## Os04g0592400 (OSJNBa0009P12.17 protein) in Oryza sativa

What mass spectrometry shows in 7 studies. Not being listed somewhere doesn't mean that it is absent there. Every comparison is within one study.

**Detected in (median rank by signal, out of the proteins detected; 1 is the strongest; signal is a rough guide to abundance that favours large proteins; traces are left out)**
shoot — rank 520 of 4300 (1 study)
shoot (Oryza sativa with Rhizoctonia solani) — rank 530 of 4300 (1 study)
cultured cells — rank 970 of 1900 (1 study)
seedling — rank 1500 of 4200 (1 study)
seed — rank 1900 of 6000 (1 study)
leaf — rank 2500 of 7500 (3 studies, 1700 to 4200)

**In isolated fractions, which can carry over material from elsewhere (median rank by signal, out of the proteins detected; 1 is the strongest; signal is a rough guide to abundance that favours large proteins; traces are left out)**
etiolated seedling, plasma membrane — rank 110 of 1500 (1 study)
shoot, extracellular vesicles — rank 330 of 3900 (1 study)
shoot, extracellular vesicles (Oryza sativa with Rhizoctonia solani) — rank 330 of 3300 (1 study)
leaf sheath, plasma membrane — rank 250 of 1900 (1 study)

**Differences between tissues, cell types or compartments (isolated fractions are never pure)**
Oryza sativa; seed vs leaf: 2.9× higher (n=3)